== Helicase-like transcription factor (HLTF) in Homo sapiens (entries 1 to 298 of 596) ==

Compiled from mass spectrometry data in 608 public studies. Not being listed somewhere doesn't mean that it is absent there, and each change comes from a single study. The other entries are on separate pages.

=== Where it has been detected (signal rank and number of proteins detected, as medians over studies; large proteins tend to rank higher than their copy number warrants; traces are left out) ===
* NALM-6 cells | #430 of 8100 (1 study)
* D283 Med cells | #470 of 9600 (1 study)
* NIH:OVCAR-3 cells | #390 of 4900 (1 study)
* LN-18 cells | #320 of 2300 (1 study)
* cervical squamous cell carcinoma cells | #530 of 6300 (1 study)
* LNCaP AI cells | #580 of 6700 (1 study)
* ES-2 cells | #500 of 4800 (1 study)
* KURAMOCHI cells | #520 of 5100 (1 study)
* IGROV1 cells | #540 of 5200 (1 study)
* OVSAHO cells | #550 of 5000 (1 study)
* OCI-Ly1 cells | #710 of 7900 (1 study)
* ovarian clear cell carcinoma cells | #720 of 6100 (1 study)
* CHME3 cells | #600 of 3800 (1 study)
* CaOV3 cells | #700 of 5000 (1 study)
* JJN-3 cells | #920 of 8400 (1 study)
* A549 cells (Homo sapiens with Simian adenovirus Y25 with Severe acute respiratory syndrome coronavirus 2) | #940 of 6400 (1 study)
* MFM223 and MDA-MB-231 cells | #1000 of 6900 (1 study)
* renal proximal tubular epithelial cells (Homo sapiens with BK polyomavirus) | #1000 of 7500 (1 study)
* prostate tumor orthograft (Homo sapiens with Mus musculus) | #680 of 3000 (1 study)
* A549-hACE2 cells | #1000 of 6700 (1 study)
* H4 cells | #930 of 5100 (1 study)
* A549-hACE2 cells (Homo sapiens with Severe acute respiratory syndrome coronavirus 2) | #1100 of 6700 (1 study)
* renal proximal tubular epithelial cells | #1100 of 7500 (1 study)
* 1321N1 cells | #1400 of 11000 (1 study)
* SET-2 cells | #1100 of 5900 (1 study)
* osteosarcoma cells | #1200 of 7100 (1 study)
* BT-20 cells | #1300 of 8100 (1 study)
* HEL92.1.7 cells | #1200 of 5800 (1 study)
* BT-549 cells | #1300 of 7200 (2 studies)
* UT-7 cells | #1200 of 5900 (1 study)
* blood serum | #570 of 1300 (1 study)
* MCF7 and T47D cells | #1400 of 7400 (1 study)
* A375R cells | #1200 of 5600 (1 study)
* SaOS-2 cells | #1200 of 5400 (2 studies, 1100 to 1200)
* ARPE-19 cells | #1600 of 8300 (1 study)
* MEL202 R625G-DEG cells | #1500 of 7900 (1 study)
* bladder cancer cell lines | #1200 of 4900 (1 study)
* K029A cells | #1400 of 6600 (1 study)
* Burkitt lymphoma tumor | #1200 of 4900 (1 study)
* T-ALL cells | #1200 of 4800 (2 studies)
* MDA-MB-468 cells | #1300 of 5600 (5 studies, 1200 to 1800)
* KCNR cells | #1700 of 8700 (1 study)
* MAST109 cells | #1700 of 8700 (1 study)
* SK-MEL-28 cells | #1600 of 7000 (2 studies, 1300 to 1800)
* NCI-H660 cells | #1800 of 9500 (1 study)
* skeletal muscle fibers | #1100 of 3200 (1 study)
* Merkel cell carcinoma xenograft tumor (Homo sapiens with Mus musculus) | #2100 of 11000 (1 study)
* prostate cancer cells | #1600 of 5800 (2 studies, 1200 to 1900)
* U-87 MG cells | #1800 of 7400 (3 studies, 1700 to 2900)
* Panc-1 cells | #1600 of 6200 (6 studies, 890 to 2700)
* Mast97 cells | #2000 of 8700 (1 study)
* A-498 cells | #1800 of 7400 (1 study)
* Ishikawa cells | #1600 of 5400 (2 studies, 1300 to 1900)
* pancreatic cancer cells | #1700 of 6300 (3 studies, 1500 to 4800)
* MD55A3 cells | #1900 of 7700 (1 study)
* giant cell tumor of bone cells | #1800 of 7000 (1 study)
* MOLT-4 cells | #1600 of 5600 (2 studies, 1300 to 1900)
* cancer cell lines | #1800 of 6900 (2 studies, 1400 to 2300)
* PSN1 cells | #2100 of 8900 (1 study)
* Jurkat cells | #1800 of 6500 (15 studies, middle half 1500 to 2300)
* JHOC-5 cells | #1800 of 6900 (2 studies, 590 to 3100)
* fibroblasts (Homo sapiens with Murine respirovirus) | #1900 of 7300 (1 study)
* Caco-2 cells | #1700 of 5700 (4 studies, 1500 to 2800)
* U937 cells | #1700 of 5800 (5 studies, 400 to 2300)
* glioblastoma stem cells | #1300 of 3400 (1 study)
* HK-2 cells (Homo sapiens with Severe acute respiratory syndrome coronavirus 2) | #1500 of 4300 (1 study)
* 22Rv1 cells | #1700 of 5100 (8 studies, middle half 1400 to 1900)
* SU.86.86 cells | #2100 of 7900 (1 study)
* NCI-H1568 cells | #2000 of 7200 (1 study)
* LM3 cells | #1700 of 5300 (1 study)
* KYSE-270 cells | #2100 of 8300 (1 study)
* Calu-3 cells (Homo sapiens with Severe acute respiratory syndrome coronavirus 2) | #2000 of 7400 (3 studies, 1100 to 3800)
* U1 cells (Homo sapiens with Human immunodeficiency virus 1) | #1900 of 6400 (1 study)
* PC-3 cells | #1900 of 6600 (8 studies, middle half 1500 to 2600)
* Flp-In T-REx 293 cells | #2100 of 8300 (1 study)
* NB1 cells | #2200 of 8300 (2 studies, 1100 to 3200)
* PC-3 and PC-3M cells | #1200 of 2600 (1 study)
* SKOV3-IP1 cells | #1900 of 6300 (1 study)
* urothelial cells (Homo sapiens with BK polyomavirus) | #2100 of 7500 (1 study)
* neuroblastoma cells | #1500 of 3800 (1 study)
* HMy2.C1R cells | #2100 of 7700 (1 study)
* SK-MEL-2 cells | #2000 of 6600 (1 study)
* MDA-MB-231-LM2 cells | #1800 of 5600 (1 study)
* C-28/I2 cells | #1500 of 3800 (1 study)
* LM2 cells | #2100 of 7400 (1 study)
* embryoid bodies | #2100 of 7200 (1 study)
* LNCaP cells | #2000 of 6300 (5 studies, 1600 to 3500)
* A549-ACE2 cells | #1900 of 5700 (3 studies, 810 to 2600)
* RS4;11 cells | #1900 of 5800 (1 study)
* urothelial cells | #2200 of 7500 (1 study)
* iPSC-derived neuronal cells | #2200 of 7600 (1 study)
* iPSC-derived neural cells | #2300 of 8300 (1 study)
* A549 cells (Homo sapiens with Influenza B virus) | #1800 of 5300 (1 study)
* glioma stem cells | #2100 of 7000 (3 studies, 1400 to 3900)
* OMM2.3 cells | #1500 of 3300 (1 study)
* Huh7 cells (Homo sapiens with SARS coronavirus) | #2000 of 6500 (1 study)
* LX-2 cells | #2200 of 7300 (2 studies, 1400 to 2900)
* TIG-3 cells | #2100 of 6700 (1 study)
* KBM-7 cells | #2200 of 7500 (1 study)
* LPS141 cells | #2100 of 6600 (1 study)
* SEM cells | #2300 of 8100 (1 study)
* melanoma cells | #2200 of 7400 (1 study)
* SK-N-BE(2) cells | #2100 of 6600 (2 studies, 1500 to 2700)
* HEL cells | #1900 of 5500 (1 study)
* A549-ACE2 cells (Homo sapiens with Severe acute respiratory syndrome coronavirus 2) | #2000 of 5700 (3 studies, 1200 to 2500)
* osteoblasts | #2200 of 7100 (1 study)
* HAP1 cells | #2300 of 7100 (11 studies, middle half 1200 to 3000)
* UM-UC-3 cells | #1700 of 4100 (2 studies, 1200 to 2300)
* A2780 cells | #2100 of 6100 (2 studies, 490 to 3700)
* umbilical vein endothelial cells | #1400 of 2900 (1 study)
* GSC456 glioblastoma stem cells | #2300 of 7000 (1 study)
* SK-BR-3 cells | #2000 of 5700 (2 studies, 1400 to 2700)
* SH-SY5Y cells | #2500 of 8400 (9 studies, middle half 2100 to 3600)
* cultured cancer cells | #2500 of 8300 (1 study)
* A549 cells | #2200 of 6500 (23 studies, middle half 1600 to 2800)
* HPB-ALL cells | #1600 of 3200 (1 study)
* HCCLM3 cells | #2100 of 5800 (1 study)
* HMC3 cells | #2500 of 8100 (2 studies, 2400 to 2600)
* TEX cells | #2300 of 6800 (1 study)
* NCI-H1975 cells | #2100 of 5500 (2 studies, 1900 to 2200)
* T47D cells | #2000 of 5200 (6 studies, 1100 to 2900)
* H1299 cells | #2400 of 7300 (3 studies, 2400 to 3100)
* DU145 cells | #2200 of 6200 (2 studies, 1800 to 2600)
* 293T cells (Homo sapiens with Severe acute respiratory syndrome coronavirus 2) | #2400 of 7600 (1 study)
* OVCAR-8 cells | #2200 of 6300 (2 studies, 1100 to 3300)
* foreskin fibroblasts | #2400 of 7200 (1 study)
* A549 cells (Homo sapiens with Influenza A virus) | #2400 of 7100 (4 studies, 2200 to 4500)
* 293T cells | #2500 of 7600 (1 study)
* NB4 cells | #2200 of 6000 (1 study)
* HPAC cells | #2200 of 6100 (1 study)
* HCT116 cells | #2200 of 5900 (26 studies, middle half 1600 to 2500)
* HEK293T cells | #2200 of 6200 (33 studies, middle half 1800 to 2700)
* HFFF-TERT fibroblasts | #2400 of 6900 (2 studies, 1800 to 3000)
* MNT-1 cells | #2200 of 5800 (2 studies, 2100 to 2300)
* stem cell-derived cerebral organoids | #2100 of 5600 (1 study)
* OMM2.5 cells | #1700 of 3400 (1 study)
* HFFF-TERT fibroblasts (Homo sapiens with Vaccinia virus) | #2500 of 6900 (2 studies, 1700 to 3200)
* hTERT RPE-1 cells | #2500 of 7100 (3 studies, 2200 to 4700)
* SK-N-BE(2) cells (Homo sapiens with Human alphaherpesvirus 3) | #2200 of 5600 (1 study)
* A549 cells (Homo sapiens with Human adenovirus C serotype 5) | #2200 of 5600 (1 study)
* 1BR3-hTERT cells | #2600 of 7400 (1 study)
* naive pluripotent stem cells | #2000 of 4300 (1 study)
* TT cells | #2700 of 8100 (1 study)
* PNT1A cells | #2200 of 5300 (1 study)
* bone marrow mesenchymal stem cells | #2500 of 7100 (1 study)
* testis | #2300 of 5700 (1 study)
* SUP-T1 cells | #1700 of 3100 (1 study)
* Ewing sarcoma xenograft tumors (Homo sapiens with Mus musculus) | #2300 of 5600 (1 study)
* OVCAR-3 cells | #2900 of 8700 (2 studies, 2800 to 2900)
* P12-ICHIKAWA cells | #1800 of 3300 (1 study)
* mesangial cells | #2500 of 6800 (1 study)
* Huh7 cells (Homo sapiens with Severe acute respiratory syndrome coronavirus 2) | #2700 of 7600 (1 study)
* Huh7 cells | #2700 of 7500 (8 studies, middle half 2100 to 4300)
* LP-1 cells | #2800 of 8100 (1 study)
* MDA-MB-231 cells | #2500 of 6500 (12 studies, middle half 1700 to 3900)
* embryonic stem cells | #2800 of 8100 (4 studies, 1900 to 4000)
* T2 cells | #2100 of 4700 (1 study)
* induced pluripotent stem cells | #2800 of 7700 (15 studies, middle half 1700 to 3200)
* GAMG cells | #2600 of 7000 (2 studies, 1400 to 3800)
* HT-1080 cells | #2500 of 6200 (4 studies, 1900 to 2800)
* Calu-3 cells | #2800 of 7400 (2 studies, 1800 to 3700)
* C1R cells | #1500 of 2200 (1 study)
* HCT-15 cells | #2400 of 5400 (1 study)
* NCI-H929 cells | #3000 of 8500 (1 study)
* blastocyst | #2400 of 5800 (1 study)
* Expi293F cells | #1900 of 3400 (1 study)
* mammary xenograft tumor (Homo sapiens with Mus musculus) | #2900 of 8100 (1 study)
* cultured breast cell line | #2700 of 6900 (1 study)
* VCaP cells | #2600 of 6300 (2 studies, 2400 to 2800)
* MCF-7 cells | #2700 of 6500 (18 studies, middle half 1800 to 3100)
* SK-MEL-239 cells | #2300 of 4700 (1 study)
* U2OS cells | #2700 of 6500 (14 studies, middle half 2300 to 3100)
* A549-ACE2 cells (Homo sapiens with Severe acute respiratory syndrome-related coronavirus) | #2500 of 5700 (1 study)
* OV81.2 cells | #2800 of 7200 (1 study)
* tumor pericytes | #2500 of 5600 (1 study)
* BE(2)-C cells | #2900 of 7400 (1 study)
* HD-MB03 cells | #2200 of 4300 (2 studies, 2000 to 2400)
* K562 cells | #2800 of 6900 (17 studies, middle half 2500 to 3500)
* NT2-D1 cells | #2400 of 4800 (1 study)
* LS180 cells | #3500 of 11000 (1 study)
* BLM cells | #3000 of 7700 (1 study)
* HLE-B3 cells | #2300 of 4600 (1 study)
* adrenal gland | #2800 of 6900 (2 studies, 1900 to 3800)
* glioblastoma cells | #3200 of 8700 (2 studies, 850 to 5500)
* A1847 cells | #2300 of 4400 (1 study)
* DAOY cells | #2600 of 5900 (2 studies, 2200 to 3100)
* MIA PaCa-2 cells | #2700 of 6100 (7 studies, 1200 to 4100)
* GP2d cells | #2700 of 6200 (1 study)
* PL-21 cells | #2600 of 5700 (1 study)
* Huh7 cells (Homo sapiens with MERS coronavirus) | #2900 of 6900 (1 study)
* HEK293 cells | #2900 of 7100 (30 studies, middle half 2100 to 3400)
* iPS cells | #2900 of 7100 (2 studies, 2600 to 3200)
* anterior lens capsule | #2600 of 5500 (1 study)
* induced hepatocytes | #2700 of 5900 (1 study)
* medulloblastoma tumor | #3200 of 8300 (1 study)
* A549 cells (Homo sapiens with Severe acute respiratory syndrome coronavirus 2) | #2700 of 6000 (2 studies, 2500 to 3000)
* pancreatic tumor | #3200 of 8200 (2 studies, 3100 to 3300)
* urothelial tumor cells | #2200 of 3700 (1 study)
* SW1990 cells | #3000 of 7000 (1 study)
* patient-derived glioblastoma cells | #2300 of 4100 (1 study)
* kidney tubular epithelial cells | #3400 of 9200 (1 study)
* colon organoids | #3100 of 7500 (1 study)
* H441 cells | #3200 of 7700 (2 studies, 3100 to 3200)
* U251 cells | #2900 of 6600 (2 studies, 2600 to 3200)
* QBI-293 cells | #3000 of 7000 (1 study)
* LOUCY cells | #2200 of 3600 (1 study)
* Caco-2 cells (Homo sapiens with Severe acute respiratory syndrome coronavirus 2) | #2600 of 5100 (4 studies, 1800 to 2700)
* B cells | #2600 of 4900 (2 studies, 1900 to 3200)
* COR-L24 cells | #3400 of 8500 (1 study)
* MRC-5 cells (Homo sapiens with Simian adenovirus Y25 with Severe acute respiratory syndrome coronavirus 2) | #2800 of 5900 (1 study)
* Kasumi-1 cells | #2700 of 5200 (2 studies, 1800 to 3600)
* MRC-5 cells | #2800 of 5900 (1 study)
* gastric cancer cell lines | #3200 of 7500 (1 study)
* MEG-01 cells | #3200 of 7300 (2 studies, 3100 to 3200)
* lung | #3700 of 9800 (2 studies, 3500 to 3800)
* iPSC-derived astrocytes (Homo sapiens with JC polyomavirus) | #3300 of 7600 (1 study)
* urothelial tumoroids | #2300 of 3800 (1 study)
* dermal fibroblasts | #3200 of 7100 (2 studies, 2200 to 4100)
* KG-1a cells | #2900 of 6000 (1 study)
* MelJuSo cells | #3100 of 6700 (1 study)
* NBL-S cells | #2400 of 3900 (1 study)
* SKM-1 cells | #3000 of 6000 (1 study)
* granulosa cells | #2600 of 4600 (1 study)
* HCC1937 cells | #2400 of 4100 (1 study)
* THP-1 cells | #3000 of 6100 (6 studies, 2600 to 3800)
* MDA-MB-415 cells | #2400 of 4000 (1 study)
* metastatic pancreatic ductal adenocarcinoma tumor | #3200 of 7000 (1 study)
* HEK293 Flp-In cells | #3500 of 8400 (1 study)
* MOLT-16 cells | #2200 of 3400 (1 study)
* colorectal cancer organoids | #3100 of 6400 (1 study)
* H460 cells | #3100 of 6500 (1 study)
* low-grade serous ovarian cancer cells | #2300 of 3400 (1 study)
* SUM159PT cells | #3000 of 6000 (4 studies, 1600 to 3900)
* A375 cells | #3100 of 6500 (8 studies, middle half 2200 to 3700)
* CCRF-CEM cells | #2400 of 3600 (1 study)
* EOL-1 cells | #3000 of 5900 (1 study)
* PEER cells | #2300 of 3400 (1 study)
* HPAF-II cells | #2800 of 4900 (1 study)
* EA.hy926 cells | #3500 of 7900 (2 studies, 3000 to 4000)
* SNU-387 cells | #3100 of 6300 (2 studies, 2500 to 3800)
* Huh1 cells | #3000 of 5900 (2 studies, 1800 to 4200)
* BxPC-3 cells | #2300 of 3400 (2 studies)
* MM6 cells | #3100 of 5900 (1 study)
* SCaBER cells | #2900 of 5400 (1 study)
* breast | #3100 of 5900 (1 study)
* SeAx cells | #2400 of 3500 (1 study)
* cancer-associated fibroblasts | #3200 of 6400 (1 study)
* LUHMES cells | #2800 of 4700 (2 studies, 2500 to 3100)
* breast tumor | #2700 of 4400 (2 studies, 2400 to 2900)
* NCI-H2030 cells | #3000 of 5600 (2 studies, 3000 to 3100)
* proximal tubular epithelial cells | #3200 of 6400 (1 study)
* iPSC-derived astrocytes | #3400 of 6900 (2 studies, 2100 to 4700)
* iPSC-derived cardiomyocytes | #3800 of 8800 (2 studies, 3300 to 4400)
* trophectoderm-like cells | #3800 of 8600 (1 study)
* SK-N-BE(2)-C cells | #2800 of 4700 (1 study)
* bone marrow plasma cells | #2900 of 4900 (2 studies, 2400 to 3300)
* VL-17A cells | #3200 of 6100 (1 study)
* medulloblastoma | #3600 of 7700 (2 studies, 3100 to 4100)
* A673 cells | #3200 of 5900 (2 studies, 3100 to 3400)
* EBC-1 cells | #3500 of 7100 (1 study)
* iPSC-derived retinal pigment epithelium | #3600 of 7600 (1 study)
* BT-474 cells | #3200 of 5800 (4 studies, 1200 to 3300)
* hESC-derived organoids | #3600 of 7200 (1 study)
* PEO1 cells | #3400 of 6300 (1 study)
* OCI-AML2 cells | #2800 of 4400 (2 studies, 1800 to 3900)
* DLD-1 cells | #3500 of 6800 (2 studies, 2800 to 4300)
* fibroblasts | #3700 of 7300 (3 studies, 1900 to 4700)
* mesenchymal stem cells | #3600 of 6900 (2 studies, 2000 to 5100)
* lymphoma cell lines | #4100 of 9100 (1 study)
* low-grade serous ovarian carcinoma cell lines | #3200 of 5500 (1 study)
* pancreatic islets | #3300 of 5800 (2 studies, 2500 to 4100)
* RH36 cells | #2800 of 4300 (1 study)
* OCI-AML3 cells | #3400 of 6000 (1 study)
* MM.1S cells | #3300 of 5600 (4 studies, 2000 to 3700)
* OCI-AML5 cells | #3300 of 5900 (1 study)
* ME-1 cells | #3300 of 5800 (1 study)
* ML-2 cells | #3300 of 5800 (1 study)
* 143B cells | #3000 of 4500 (1 study)
* Capan-2 cells | #3100 of 4900 (1 study)
* ovarian tumor | #4000 of 8100 (2 studies, 3500 to 4500)
* OE33 cells | #3200 of 5500 (1 study)
* HepG2 cells | #3900 of 7800 (11 studies, middle half 3500 to 4400)
* CD4+ T cells | #3900 of 7700 (1 study)
* HUVEC-CS cells | #3400 of 5900 (1 study)
* Mono-Mac-6 cells | #3500 of 6000 (1 study)
* Flp-In 293 cells | #3900 of 7700 (1 study)
* pancreatic neuroendocrine neoplasm | #3700 of 7000 (1 study)
* H9 embryonic stem cells | #3000 of 4600 (1 study)
* RCC4 cells | #3600 of 6300 (1 study)
* Hs 578T cells | #3400 of 5600 (2 studies, 3300 to 3500)
* AMO-1 cells | #3300 of 5300 (1 study)
* Ramos cells | #3700 of 6600 (3 studies, 3100 to 4200)
* SNU-423 cells | #3700 of 6600 (1 study)
* SK-MEL-147 cells | #4100 of 8000 (1 study)
* HL-60 cells | #3500 of 5500 (2 studies, 2900 to 4000)
* T-REx-293 cells | #3900 of 7100 (2 studies, 3500 to 4400)
* SW620 cells | #3900 of 6800 (3 studies, 3000 to 4000)
* MCF10A cells | #4100 of 7300 (4 studies, 2100 to 4800)